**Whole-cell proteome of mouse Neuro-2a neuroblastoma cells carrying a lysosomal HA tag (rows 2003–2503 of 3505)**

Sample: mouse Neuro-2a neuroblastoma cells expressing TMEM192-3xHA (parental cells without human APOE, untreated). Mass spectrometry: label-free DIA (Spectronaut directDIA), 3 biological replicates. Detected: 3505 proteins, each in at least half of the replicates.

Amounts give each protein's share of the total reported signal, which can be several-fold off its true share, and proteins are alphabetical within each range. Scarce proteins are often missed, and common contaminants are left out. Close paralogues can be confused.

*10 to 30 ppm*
Abcb10 (ATP-binding cassette sub-family B member 10, mitochondrial); Abcd3 (ATP-binding cassette sub-family D member 3); Abhd10 (Palmitoyl-protein thioesterase ABHD10, mitochondrial); Abhd11 (sn-1-specific diacylglycerol lipase ABHD11); Abi1 (Abl interactor 1); Acat2 (Acetyl-CoA acetyltransferase, cytosolic); Acp6 (Lysophosphatidic acid phosphatase type 6); Actr10 (Actin-related protein 10); Actr1b (Beta-centractin); Acyp1 (Acylphosphatase-1); Adam9 (Disintegrin and metalloproteinase domain-containing protein 9); Aga (N(4)-(beta-N-acetylglucosaminyl)-L-asparaginase); Agfg1 (Arf-GAP domain and FG repeat-containing protein 1); Ago2 (Protein argonaute-2); Agpat1 (1-acyl-sn-glycerol-3-phosphate acyltransferase alpha); Akap1 (A-kinase anchor protein 1, mitochondrial); Akap8l (A-kinase anchor protein 8-like); Akap9 (A-kinase anchor protein 9); Akr1b8 (Aldose reductase-related protein 2).
Aldh3a2 (Aldehyde dehydrogenase family 3 member A2); Alkbh5 (RNA demethylase ALKBH5); Amfr (E3 ubiquitin-protein ligase AMFR); Ank2 (Ankyrin-2); Ankrd17 (Ankyrin repeat domain-containing protein 17); Anln (Anillin); Anxa4 (Annexin A4); Anxa7 (Annexin A7); Ap1m1 (AP-1 complex subunit mu-1); Ap1s1 (AP-1 complex subunit sigma-1A); Ap3b1 (AP-3 complex subunit beta-1); Ap3d1 (AP-3 complex subunit delta-1); Aqr (RNA helicase aquarius); Arhgap1 (Rho GTPase-activating protein 1); Arhgef1 (Rho guanine nucleotide exchange factor 1); Arpc1a (Actin-related protein 2/3 complex subunit 1A); Arpin (Arpin); Asah1 (Acid ceramidase); Asf1b (Histone chaperone ASF1B).
Ash2l (Set1/Ash2 histone methyltransferase complex subunit ASH2); Atl3 (Atlastin-3); Atp1a3 (Sodium/potassium-transporting ATPase subunit alpha-3); Atp5mk (ATP synthase F(0) complex subunit k, mitochondrial); Atp6v1d (V-type proton ATPase subunit D); Atrx (Transcriptional regulator ATRX); Atxn2 (Ataxin-2); Auh (Methylglutaconyl-CoA hydratase, mitochondrial); Babam1 (BRISC and BRCA1-A complex member 1); Bacc1 (BPTF-associated chromatin complex component 1); Bcat2 (Branched-chain-amino-acid aminotransferase, mitochondrial); Bcl2l13 (Bcl-2-like protein 13); Bcl7b (B-cell CLL/lymphoma 7 protein family member B); Bclaf3 (BCLAF1 and THRAP3 family member 3); Bnip1 (Vesicle transport protein SEC20); Btf3l4 (Transcription factor BTF3 homolog 4); Capn5 (Calpain-5); Capns1 (Calpain small subunit 1); Card19 (Caspase recruitment domain-containing protein 19).
Cbfb (Core-binding factor subunit beta); Cbr3 (Carbonyl reductase [NADPH] 3); Cbr4 (3-oxoacyl-[acyl-carrier-protein] reductase); Ccdc137 (Coiled-coil domain-containing protein 137); Ccnb1 (G2/mitotic-specific cyclin-B1); Cd74 (H-2 class II histocompatibility antigen gamma chain); Cdc42ep1 (Cdc42 effector protein 1); Cdca8 (Borealin); Cdipt (CDP-diacylglycerol--inositol 3-phosphatidyltransferase); Cdk2ap1 (Cyclin-dependent kinase 2-associated protein 1); Cdk4 (Cyclin-dependent kinase 4); Cdk5rap3 (CDK5 regulatory subunit-associated protein 3); Cdr2l (Cerebellar degeneration-related protein 2-like); Cds2 (Phosphatidate cytidylyltransferase 2); Cebpz (CCAAT/enhancer-binding protein zeta); Cenpc (Centromere protein C); Cers5 (Ceramide synthase 5); Cfap20 (Cilia- and flagella-associated protein 20); Champ1 (Chromosome alignment-maintaining phosphoprotein 1).
Cherp (Calcium homeostasis endoplasmic reticulum protein); Chmp1a (Charged multivesicular body protein 1a); Chmp2a (Charged multivesicular body protein 2a); Chmp5 (Charged multivesicular body protein 5); Ckb (Creatine kinase B-type); Clasp1 (CLIP-associating protein 1); Clcc1 (Chloride channel CLIC-like protein 1); Clns1a (Methylosome subunit pICln); Clpb (Mitochondrial disaggregase); Cmc1 (COX assembly mitochondrial protein homolog); Cnot2 (CCR4-NOT transcription complex subunit 2); Cnot3 (CCR4-NOT transcription complex subunit 3); Cnot9 (CCR4-NOT transcription complex subunit 9); Coa7 (Cytochrome c oxidase assembly factor 7); Comt (Catechol O-methyltransferase); Comtd1 (Catechol O-methyltransferase domain-containing protein 1); Copg2 (Coatomer subunit gamma-2); Cops6 (COP9 signalosome complex subunit 6); Coq7 (NADPH-dependent 3-demethoxyubiquinone 3-hydroxylase, mitochondrial).
Coro1a (Coronin-1A); Coro7 (Coronin-7); Cox7c (Cytochrome c oxidase subunit 7C, mitochondrial); Cpe (Carboxypeptidase E); Cplx2 (Complexin-2); Cpsf1 (Cleavage and polyadenylation specificity factor subunit 1); Cpsf3 (Cleavage and polyadenylation specificity factor subunit 3); Cpsf4 (Cleavage and polyadenylation specificity factor subunit 4); Cpt1a (Carnitine O-palmitoyltransferase 1, liver isoform); Csnk1e (Casein kinase I isoform epsilon); Cst3 (Cystatin-C); Cstf1 (Cleavage stimulation factor subunit 1); Cstf3 (Cleavage stimulation factor subunit 3); Ctcf (Transcriptional repressor CTCF); Ctdspl2 (CTD small phosphatase-like protein 2); Ctnnd1 (Catenin delta-1); Ctr9 (RNA polymerase-associated protein CTR9 homolog); Cul3 (Cullin-3); Cul4b (Cullin-4B).
Cwc22 (Pre-mRNA-splicing factor CWC22 homolog); Cyb5a (Cytochrome b5); Cyfip1 (Cytoplasmic FMR1-interacting protein 1); Cyth3 (Cytohesin-3); Dbt (Lipoamide acyltransferase component of branched-chain alpha-keto acid dehydrogenase complex, mitochondrial); Dctn4 (Dynactin subunit 4); Dctn6 (Dynactin subunit 6); Ddr2 (Discoidin domain-containing receptor 2); Ddx10 (Probable ATP-dependent RNA helicase DDX10); Ddx46 (Probable ATP-dependent RNA helicase DDX46); Derl1 (Derlin-1); Dhcr24 (Delta(24)-sterol reductase); Dhcr7 (7-dehydrocholesterol reductase); Dhx29 (ATP-dependent RNA helicase DHX29); Disp2 (Protein dispatched homolog 2); Dmap1 (DNA methyltransferase 1-associated protein 1); Dnajc9 (DnaJ homolog subfamily C member 9); Dnph1 (5-hydroxymethyl-dUMP N-hydrolase); Dnttip1 (Deoxynucleotidyltransferase terminal-interacting protein 1).
Dock7 (Dedicator of cytokinesis protein 7); Dpp3 (Dipeptidyl peptidase 3); Dr1 (Protein Dr1); Drg2 (Developmentally-regulated GTP-binding protein 2); Ebf3 (Transcription factor COE3); Eci1 (Enoyl-CoA delta isomerase 1, mitochondrial); Eci2 (Enoyl-CoA delta isomerase 2); Ecsit (Evolutionarily conserved signaling intermediate in Toll pathway, mitochondrial); Ehmt1 (Histone-lysine N-methyltransferase EHMT1); Eif3m (Eukaryotic translation initiation factor 3 subunit M); Elac2 (Zinc phosphodiesterase ELAC protein 2); Elapor2 (Endosome/lysosome-associated apoptosis and autophagy regulator family member 2); Emc10 (ER membrane protein complex subunit 10); Emc4 (ER membrane protein complex subunit 4); Epb41l1 (Band 4.1-like protein 1); Eps15 (Epidermal growth factor receptor substrate 15); Eral1 (GTPase Era, mitochondrial); Erap1 (Endoplasmic reticulum aminopeptidase 1); Eri1 (3'-5' exoribonuclease 1).
Exosc4 (Exosome complex component RRP41); Exosc9 (Exosome complex component RRP45); Fads1 (Acyl-CoA (8-3)-desaturase); Fam114a2 (Protein FAM114A2); Fam169a (Soluble lamin-associated protein of 75 kDa); Fcf1 (rRNA-processing protein FCF1 homolog); Fkbp9 (Peptidyl-prolyl cis-trans isomerase FKBP9); Fmr1 (Fragile X messenger ribonucleoprotein 1); Fndc3b (Fibronectin type III domain-containing protein 3B); Foxk1 (Forkhead box protein K1); Gcat (2-amino-3-ketobutyrate coenzyme A ligase, mitochondrial); Gde1 (Glycerophosphodiester phosphodiesterase 1); Gfpt1 (Glutamine--fructose-6-phosphate aminotransferase [isomerizing] 1); Gga1 (ADP-ribosylation factor-binding protein GGA1); Ghdc (GH3 domain-containing protein); Gnb4 (Guanine nucleotide-binding protein subunit beta-4); Golga2 (Golgin subfamily A member 2); Golim4 (Golgi integral membrane protein 4); Golm2 (Protein GOLM2).
Golph3 (Golgi phosphoprotein 3); Gpatch4 (G patch domain-containing protein 4); Gprasp1 (G-protein coupled receptor-associated sorting protein 1); Grcc10 (Protein C10); Grhpr (Glyoxylate reductase/hydroxypyruvate reductase); Gstm5 (Glutathione S-transferase Mu 5); Gtf2e1 (General transcription factor IIE subunit 1); Gtf2f2 (General transcription factor IIF subunit 2); Gtf3c5 (General transcription factor 3C polypeptide 5); Hacd2 (Very-long-chain (3R)-3-hydroxyacyl-CoA dehydratase 2); Hax1 (HCLS1-associated protein X-1); Hccs (Holocytochrome c-type synthase); Heatr3 (HEAT repeat-containing protein 3); Hexim1 (Protein HEXIM1); Hint2 (Adenosine 5'-monophosphoramidase HINT2); Hmgb3 (High mobility group protein B3); Hook3 (Protein Hook homolog 3); Hpcal1 (Hippocalcin-like protein 1); Hpf1 (Histone PARylation factor 1).
Hsd17b8 ((3R)-3-hydroxyacyl-CoA dehydrogenase); Impdh1 (Inosine-5'-monophosphate dehydrogenase 1); Incenp (Inner centromere protein); Ipo9 (Importin-9); Isca2 (Iron-sulfur cluster assembly 2 homolog, mitochondrial); Itga1 (Integrin alpha-1); Kat7 (Histone acetyltransferase KAT7); Kiaa2013 (Uncharacterized protein KIAA2013); Kif11 (Kinesin-like protein KIF11); Kif2c (Kinesin-like protein KIF2C); Kpna1 (Importin subunit alpha-5); Kpna3 (Importin subunit alpha-4); Kri1 (Protein KRI1 homolog); L2hgdh (L-2-hydroxyglutarate dehydrogenase, mitochondrial); Lamtor2 (Ragulator complex protein LAMTOR2); Lamtor3 (Ragulator complex protein LAMTOR3); Las1l (Ribosomal biogenesis protein LAS1L); Ldlr (Low-density lipoprotein receptor); Letmd1 (LETM1 domain-containing protein 1).
Lgals3bp (Galectin-3-binding protein); Limch1 (LIM and calponin homology domains-containing protein 1); Lims1 (LIM and senescent cell antigen-like-containing domain protein 1); Llph (Protein LLP homolog); Lmf1 (Lipase maturation factor 1); Lpcat1 (Lysophosphatidylcholine acyltransferase 1); LRWD1 (Leucine-rich repeat and WD repeat-containing protein 1); Lsg1 (Large subunit GTPase 1 homolog); Lsm14a (Protein LSM14 homolog A); Lypla1 (Acyl-protein thioesterase 1); Lyrm4 (LYR motif-containing protein 4); Mad1l1 (Mitotic spindle assembly checkpoint protein MAD1); Mak16 (Protein MAK16 homolog); Map1a (Microtubule-associated protein 1A); Map2k1 (Dual specificity mitogen-activated protein kinase kinase 1); Map2k2 (Dual specificity mitogen-activated protein kinase kinase 2); Map4k4 (Mitogen-activated protein kinase kinase kinase kinase 4); Mapk8ip3 (C-Jun-amino-terminal kinase-interacting protein 3); Mapre2 (Microtubule-associated protein RP/EB family member 2).
Mcam (Cell surface glycoprotein MUC18); Mcat (Malonyl-CoA-acyl carrier protein transacylase, mitochondrial); Mcrip1 (Mapk-regulated corepressor-interacting protein 1); Mcub (Calcium uniporter regulatory subunit MCUb, mitochondrial); Meaf6 (Chromatin modification-related protein MEAF6); Mepce (7SK snRNA methylphosphate capping enzyme); Mettl1 (tRNA (guanine-N(7)-)-methyltransferase); Mfap2 (Microfibrillar-associated protein 2); Mlkl (Mixed lineage kinase domain-like protein); Mmtag2 (Multiple myeloma tumor-associated protein 2 homolog); Mrfap1 (MORF4 family-associated protein 1); Mri1 (Methylthioribose-1-phosphate isomerase); Mrpl1 (Large ribosomal subunit protein uL1m); Mrpl13 (Large ribosomal subunit protein uL13m); Mrpl19 (Large ribosomal subunit protein bL19m); Mrpl22 (Large ribosomal subunit protein uL22m); Mrpl27 (Large ribosomal subunit protein bL27m); Mrpl28 (Large ribosomal subunit protein bL28m); Mrpl3 (Large ribosomal subunit protein uL3m).
Mrpl30 (Large ribosomal subunit protein uL30m); Mrpl37 (Large ribosomal subunit protein mL37); Mrpl39 (Large ribosomal subunit protein mL39); Mrpl4 (Large ribosomal subunit protein uL4m); Mrpl44 (Large ribosomal subunit protein mL44); Mrpl55 (Large ribosomal subunit protein mL55); Mrps14 (Small ribosomal subunit protein uS14m); Mrps15 (Small ribosomal subunit protein uS15m); Mrps24 (Small ribosomal subunit protein uS3m); Mrrf (Ribosome-recycling factor, mitochondrial); Msh2 (DNA mismatch repair protein Msh2); Msi2 (RNA-binding protein Musashi homolog 2); Mta1 (Metastasis-associated protein MTA1); Mtarc2 (Mitochondrial amidoxime reducing component 2); Mtres1 (Mitochondrial transcription rescue factor 1); Mtx2 (Metaxin-2); Myo1c (Unconventional myosin-Ic); Myrip (Rab effector MyRIP); Naa20 (N-alpha-acetyltransferase 20).
Nagk (N-acetyl-D-glucosamine kinase); Nav1 (Neuron navigator 1); Ncapd2 (Condensin complex subunit 1); Ncor2 (Nuclear receptor corepressor 2); Ncs1 (Neuronal calcium sensor 1); Ncstn (Nicastrin); Ndufa13 (NADH dehydrogenase [ubiquinone] 1 alpha subcomplex subunit 13); Ndufa7 (NADH dehydrogenase [ubiquinone] 1 alpha subcomplex subunit 7); Ndufaf3 (NADH dehydrogenase [ubiquinone] 1 alpha subcomplex assembly factor 3); Ndufb1 (NADH dehydrogenase [ubiquinone] 1 beta subcomplex subunit 1); Ndufb5 (NADH dehydrogenase [ubiquinone] 1 beta subcomplex subunit 5, mitochondrial); Ndufb8 (NADH dehydrogenase [ubiquinone] 1 beta subcomplex subunit 8, mitochondrial); Ndufs6 (NADH dehydrogenase [ubiquinone] iron-sulfur protein 6, mitochondrial); Ndufs7 (NADH dehydrogenase [ubiquinone] iron-sulfur protein 7, mitochondrial); Nelfa (Negative elongation factor A); Nfyc (Nuclear transcription factor Y subunit gamma); Ngfr (Tumor necrosis factor receptor superfamily member 16); Nherf1 (Na(+)/H(+) exchange regulatory cofactor NHE-RF1); Nipsnap2 (Protein NipSnap homolog 2).
Nmd3 (60S ribosomal export protein NMD3); Nmral1 (NmrA-like family domain-containing protein 1); Nob1 (RNA-binding protein NOB1); Noc4l (Nucleolar complex protein 4 homolog); Nol11 (Nucleolar protein 11); Nol12 (Nucleolar protein 12); Nol7 (U3 small nucleolar RNA-associated protein NOL7); Nop9 (Nucleolar protein 9); Nploc4 (Nuclear protein localization protein 4 homolog); Nsd2 (Histone-lysine N-methyltransferase NSD2); Nsd3 (Histone-lysine N-methyltransferase NSD3); Nt5c (5'(3')-deoxyribonucleotidase, cytosolic type); Nt5c3b (7-methylguanosine phosphate-specific 5'-nucleotidase); Ntmt1 (N-terminal Xaa-Pro-Lys N-methyltransferase 1); Nucb2 (Nucleobindin-2); Nufip2 (FMR1-interacting protein NUFIP2); Nup37 (Nucleoporin Nup37); Nup85 (Nuclear pore complex protein Nup85); Nusap1 (Nucleolar and spindle-associated protein 1).
Odr4 (Protein odr-4 homolog); Oga (Protein O-GlcNAcase); Ogfr (Opioid growth factor receptor); Osbp (Oxysterol-binding protein 1); P10404 (MLV-related proviral Env polyprotein); Pbk (Lymphokine-activated killer T-cell-originated protein kinase); Pcbp4 (Poly(rC)-binding protein 4); Pccb (Propionyl-CoA carboxylase beta chain, mitochondrial); Pclaf (PCNA-associated factor); Pcp4 (Calmodulin regulator protein PCP4); Pdcd4 (Programmed cell death protein 4); Pdcd6 (Programmed cell death protein 6); Pde12 (2',5'-phosphodiesterase 12); Pdia5 (Protein disulfide-isomerase A5); Pdlim7 (PDZ and LIM domain protein 7); Peg3 (Paternally-expressed gene 3 protein); Pepd (Xaa-Pro dipeptidase); Pex19 (Peroxisomal biogenesis factor 19); Pfkm (ATP-dependent 6-phosphofructokinase, muscle type).
Pi4k2a (Phosphatidylinositol 4-kinase type 2-alpha); Plch1 (1-phosphatidylinositol 4,5-bisphosphate phosphodiesterase eta-1); Pmf1 (Polyamine-modulated factor 1); Pmm1 (Phosphomannomutase 1); Pnkp (Bifunctional polynucleotide phosphatase/kinase); Pno1 (RNA-binding protein PNO1); Pnp (Purine nucleoside phosphorylase); Poglut2 (Protein O-glucosyltransferase 2); Pogz (Pogo transposable element with ZNF domain); Poldip2 (Polymerase delta-interacting protein 2); Polr1d (DNA-directed RNA polymerases I and III subunit RPAC2); Polr1e (DNA-directed RNA polymerase I subunit RPA49); Polr1g (DNA-directed RNA polymerase I subunit RPA34); Polr2c (DNA-directed RNA polymerase II subunit RPB3); Polr2h (DNA-directed RNA polymerases I, II, and III subunit RPABC3); Polrmt (DNA-directed RNA polymerase, mitochondrial); Pom121 (Nuclear envelope pore membrane protein POM 121); Ppfibp1 (Liprin-beta-1); Ppie (Peptidyl-prolyl cis-trans isomerase E).
Ppig (Peptidyl-prolyl cis-trans isomerase G); Ppme1 (Protein phosphatase methylesterase 1); Ppp1r14b (Protein phosphatase 1 regulatory subunit 14B); Ppp1r18 (Phostensin); Ppp1r9b (Neurabin-2); Ppp2r5c (Serine/threonine-protein phosphatase 2A 56 kDa regulatory subunit gamma isoform); Ppp4r1 (Serine/threonine-protein phosphatase 4 regulatory subunit 1); Ppp4r2 (Serine/threonine-protein phosphatase 4 regulatory subunit 2); Ppp6r3 (Serine/threonine-protein phosphatase 6 regulatory subunit 3); Prc1 (Protein regulator of cytokinesis 1); Prkaca (cAMP-dependent protein kinase catalytic subunit alpha); Prp4k (Serine/threonine-protein kinase PRP4 homolog); Prpf31 (U4/U6 small nuclear ribonucleoprotein Prp31); Prpf38a (Pre-mRNA-splicing factor 38A); Prpf38b (Pre-mRNA-splicing factor 38B); Prpsap1 (Phosphoribosyl pyrophosphate synthase-associated protein 1); Psmb8 (Proteasome subunit beta type-8); Psmg1 (Proteasome assembly chaperone 1); Ptges2 (Prostaglandin E synthase 2).
Ptgr3 (Prostaglandin reductase-3); Ptgs1 (Prostaglandin G/H synthase 1); Ptpn1 (Tyrosine-protein phosphatase non-receptor type 1); Ptpn23 (Tyrosine-protein phosphatase non-receptor type 23); Pwp1 (Periodic tryptophan protein 1 homolog); Pxdn (Peroxidasin homolog); Q8VE95 (UPF0598 protein C8orf82 homolog); Qsox2 (Sulfhydryl oxidase 2); Rars2 (Probable arginine--tRNA ligase, mitochondrial); Rbm10 (RNA-binding protein 10); Rbm4 (RNA-binding protein 4); Rcl1 (RNA 3'-terminal phosphate cyclase-like protein); Rcor1 (REST corepressor 1); Rcor3 (REST corepressor 3); Rexo4 (RNA exonuclease 4); Rfc1 (Replication factor C subunit 1); Rfc5 (Replication factor C subunit 5); Rftn1 (Raftlin); Rmdn3 (Regulator of microtubule dynamics protein 3).
Rnf126 (E3 ubiquitin-protein ligase RNF126); Rp1 (Oxygen-regulated protein 1); Rpp25 (Ribonuclease P protein subunit p25); Rps19bp1 (Active regulator of SIRT1); Rras (Ras-related protein R-Ras); Rrp7a (Ribosomal RNA-processing protein 7 homolog A); Rrp8 (Ribosomal RNA-processing protein 8); Rtn4ip1 (NAD(P)H oxidoreductase RTN4IP1, mitochondrial); Rwdd4 (RWD domain-containing protein 4); Rybp (RING1 and YY1-binding protein); Sap30bp (SAP30-binding protein); Sar1a (Small COPII coat GTPase SAR1A); Sars2 (Serine--tRNA ligase, mitochondrial); Sco2 (Protein SCO2 homolog, mitochondrial); Scpep1 (Retinoid-inducible serine carboxypeptidase); Scrib (Protein scribble homolog); Sdf2 (Stromal cell-derived factor 2); Sec16a (Protein transport protein Sec16A); Selenof (Selenoprotein F).
Septin8 (Septin-8); Sez6l2 (Seizure 6-like protein 2); Sfxn3 (Sideroflexin-3); Sh3glb2 (Endophilin-B2); Sipa1l1 (Signal-induced proliferation-associated 1-like protein 1); Slc25a33 (Solute carrier family 25 member 33); Slc38a2 (Sodium-coupled neutral amino acid symporter 2); Slc7a14 (Solute carrier family 7 member 14); Smap (Small acidic protein); Smndc1 (Survival of motor neuron-related-splicing factor 30); Smyd5 (Protein-lysine N-trimethyltransferase SMYD5); Snx5 (Sorting nexin-5); Sord (Sorbitol dehydrogenase); Sparc (SPARC); Spats2 (Spermatogenesis-associated serine-rich protein 2); Spin1 (Spindlin-1); Spout1 (28S rRNA (uridine-N(3))-methyltransferase); Srfbp1 (Serum response factor-binding protein 1); Srpk1 (SRSF protein kinase 1).
Ssu72 (RNA polymerase II subunit A C-terminal domain phosphatase SSU72); Stau1 (Double-stranded RNA-binding protein Staufen homolog 1); Stbd1 (Starch-binding domain-containing protein 1); Steap3 (Metalloreductase STEAP3); Stmn3 (Stathmin-3); Strn3 (Striatin-3); Stx16 (Syntaxin-16); Stx8 (Syntaxin-8); Sun1 (SUN domain-containing protein 1); Sun2 (SUN domain-containing protein 2); Sv2c (Synaptic vesicle glycoprotein 2C); Syn1 (Synapsin-1); Szrd1 (SUZ RNA-binding domain-containing); Tacc2 (Transforming acidic coiled-coil-containing protein 2); Tamm41 (Phosphatidate cytidylyltransferase, mitochondrial); Tapbp (Tapasin); Tars3 (Threonine--tRNA ligase 2, cytoplasmic); Tbrg4 (FAST kinase domain-containing protein 4); Tceal8 (Transcription elongation factor A protein-like 8).
Tcf25 (Ribosome quality control complex subunit TCF25); Terf2 (Telomeric repeat-binding factor 2); Tfip11 (Tuftelin-interacting protein 11); Thoc3 (THO complex subunit 3); Thoc6 (THO complex subunit 6 homolog); Timm29 (Mitochondrial import inner membrane translocase subunit Tim29); Tiprl (TIP41-like protein); Tmco1 (Calcium load-activated calcium channel); Tmed2 (Transmembrane emp24 domain-containing protein 2); Tmem106b (Transmembrane protein 106B); Tmem126a (Transmembrane protein 126A); Tmem209 (Transmembrane protein 209); Tmem30a (Cell cycle control protein 50A); Tmem33 (Transmembrane protein 33); Tnik (Traf2 and NCK-interacting protein kinase); Tom1 (Target of Myb1 membrane trafficking protein); Tom1l2 (TOM1-like protein 2); Tomm20 (Mitochondrial import receptor subunit TOM20 homolog); Tor3a (Torsin-3A).
Tpd52 (Tumor protein D52); Tpp1 (Tripeptidyl-peptidase 1); Trappc3 (Trafficking protein particle complex subunit 3); Trmt10c (tRNA methyltransferase 10 homolog C); Trmt5 (tRNA (guanine(37)-N(1))-methyltransferase); Trp53i11 (Tumor protein p53-inducible protein 11); Tsg101 (Tumor susceptibility gene 101 protein); Tsn (Translin); Tspan31 (Tetraspanin-31); Tsr2 (Pre-rRNA-processing protein TSR2 homolog); Txndc15 (Thioredoxin domain-containing protein 15); Uap1l1 (UDP-N-acetylhexosamine pyrophosphorylase-like protein 1); Uba6 (Ubiquitin-like modifier-activating enzyme 6); Ube2o ((E3-independent) E2 ubiquitin-conjugating enzyme UBE2O); Ube2v2 (Ubiquitin-conjugating enzyme E2 variant 2); Ube3a (Ubiquitin-protein ligase E3A); Ube4b (Ubiquitin conjugation factor E4 B); Ubqln4 (Ubiquilin-4); Ubxn4 (UBX domain-containing protein 4).
Uck2 (Uridine-cytidine kinase 2); Ufl1 (E3 UFM1-protein ligase 1); Ugp2 (UTP--glucose-1-phosphate uridylyltransferase); Usp36 (Ubiquitin carboxyl-terminal hydrolase 36); Utp11 (Probable U3 small nucleolar RNA-associated protein 11); Utp4 (U3 small nucleolar RNA-associated protein 4 homolog); Vac14 (Protein VAC14 homolog); Vps11 (Vacuolar protein sorting-associated protein 11 homolog); Vps25 (Vacuolar protein-sorting-associated protein 25); Vps45 (Vacuolar protein sorting-associated protein 45); Vti1b (Vesicle transport through interaction with t-SNAREs homolog 1B); Washc1 (WASH complex subunit 1); Washc2 (WASH complex subunit 2); Wdr33 (pre-mRNA 3' end processing protein WDR33); Wdr89 (WD repeat-containing protein 89); Wrnip1 (ATPase WRNIP1); Xrcc5 (X-ray repair cross-complementing protein 5); Xrcc6 (X-ray repair cross-complementing protein 6); Ykt6 (Synaptobrevin homolog YKT6).
Ythdf2 (YTH domain-containing family protein 2); Zc3h4 (Zinc finger CCCH domain-containing protein 4); Zc3hc1 (Zinc finger C3HC-type protein 1); Zdbf2 (DBF4-type zinc finger-containing protein 2 homolog); Znf148 (Zinc finger protein 148); Zranb2 (Zinc finger Ran-binding domain-containing protein 2); Zwint (Outer kinetochore KNL1 complex subunit ZWINT).